# Ap4s1 – AP-4 complex subunit sigma-1 in Mus musculus

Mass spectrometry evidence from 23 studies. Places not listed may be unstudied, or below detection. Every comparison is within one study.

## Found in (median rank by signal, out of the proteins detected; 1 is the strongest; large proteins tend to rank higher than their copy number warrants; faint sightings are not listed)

peritoneal macrophages: #3300 of 6800 (1 study)
colon: #4200 of 9400 (2 studies, 3400 to 5100)
IMG microglial cells: #4100 of 8100 (1 study)
microglia: #3900 of 7000 (3 studies, 3800 to 4000)
spinal cord macrophages: #4200 of 8400 (1 study)
cultured microglia: #4200 of 7000 (1 study)
cerebellum: #4000 of 6000 (1 study)
liver: #4900 of 8600 (3 studies, 4300 to 5800)
brain: #4800 of 7000 (2 studies, 4300 to 5200)
visceral adipose tissue: #5500 of 8700 (1 study)
retina: #5200 of 7700 (1 study)
BV-2 cells: #5300 of 8100 (1 study)
hippocampal neurons: #5400 of 8000 (1 study)
subcutaneous adipose tissue: #5700 of 8700 (1 study)
primary neurons: #5900 of 9200 (1 study)
embryonic fibroblasts: #5900 of 8800 (1 study)
lung: #6600 of 9700 (1 study)

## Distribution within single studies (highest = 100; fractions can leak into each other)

microglia 100, cultured microglia 68, BV-2 cells 33

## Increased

CD3/CD28 stimulation for 48 h vs not stimulated, Foxk1 knockout [CD8+ T cells from wild-type mice]: 1.8× (n=4)
hepatocyte-specific Atg7 knockout vs control [cytoplasmic fraction of livers from 3-month-old C57BL/6 mice]: 2.5×
APP NL-G-F knock-in vs wild type, 12 months old [CD11b-positive microglia isolated from cerebrum of mice]: 1.8× (n=3)
zygotene vs leptotene spermatocytes [sorted male germ cells from mouse testis]: 1.6× (n=3)

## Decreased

6-AN/Cys@ZIF-8 (24 h) vs untreated [mouse Hepa1-6 hepatoma cells]: 1.6× (n=4)

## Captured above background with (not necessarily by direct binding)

PSD95 intrabody-TurboID vs control TurboID [biotinylated proteins captured from hippocampal CA1 pyramidal neurons of mice]: 2.5× (n=4)

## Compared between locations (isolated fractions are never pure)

pDC vs cDC1 [Mus musculus]: 2.3× higher (n=4)
pDC vs cDC2 [Mus musculus]: 1.6× higher (n=4)